Parl (Presenilin-associated rhomboid-like protein, mitochondrial) in Rattus norvegicus

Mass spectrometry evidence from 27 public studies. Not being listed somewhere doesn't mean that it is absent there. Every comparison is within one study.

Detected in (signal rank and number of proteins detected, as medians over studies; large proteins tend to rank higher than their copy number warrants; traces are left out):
• heart: rank 1800 of 5500 (4 studies, 1700 to 2400)
• heart ventricle: rank 1300 of 2100 (1 study)
• kidney tubules: rank 2300 of 5900 (1 study)
• R28 cells: rank 1900 of 4200 (1 study)
• liver: rank 2200 of 5600 (2 studies, 2200 to 2300)
• lateral septum: rank 1900 of 3800 (1 study)
• heart left ventricle: rank 1800 of 3300 (4 studies, 1300 to 2000)
• kidney: rank 2900 of 7600 (2 studies, 2400 to 3300)
• NR8383 cells: rank 2600 of 6000 (1 study)
• cultured neuronal cells: rank 2900 of 6300 (1 study)
• glomerulus: rank 3200 of 6200 (1 study)
• spinal cord: rank 3200 of 6000 (2 studies, 3100 to 3200)
• left ventricle: rank 3100 of 5400 (1 study)
• INS-1E cells: rank 4400 of 10000 (1 study)
• frontal cortex: rank 3800 of 6700 (1 study)
• primitive heart tube: rank 4000 of 7100 (1 study)
• hippocampus: rank 4500 of 8500 (2 studies, 4300 to 4700)
• heart primordium: rank 4200 of 7200 (1 study)
• nucleus accumbens: rank 4000 of 5900 (2 studies, 3200 to 4800)

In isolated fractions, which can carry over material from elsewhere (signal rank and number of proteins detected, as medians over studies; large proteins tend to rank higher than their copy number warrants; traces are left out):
• INS-1E cells, nucleus: rank 2200 of 9300 (1 study)
• INS-1E cells, membranes: rank 2400 of 9300 (1 study)

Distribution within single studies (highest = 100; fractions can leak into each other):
• fractions of INS-1E cells: nucleus 100, membranes 82, whole 32

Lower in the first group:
• hippocampus of 8.5-month-old male rats; NHE6 knockout vs wild type: 1.4x (n=7)
• membrane-enriched fraction of rat L6 myoblast cell line differentiated into myotubes; 7-day myotubes vs undifferentiated myoblasts: 1.3x (n=3)

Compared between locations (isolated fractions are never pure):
• Rattus norvegicus INS-1E cells; membrane fraction vs total lysate: 2.1x higher (n=3)
• Rattus norvegicus INS-1E cells; nucleus vs total lysate: 3x higher (n=3)
• heart tissue of rats; left atrium vs left ventricle: 4.6x lower (n=3)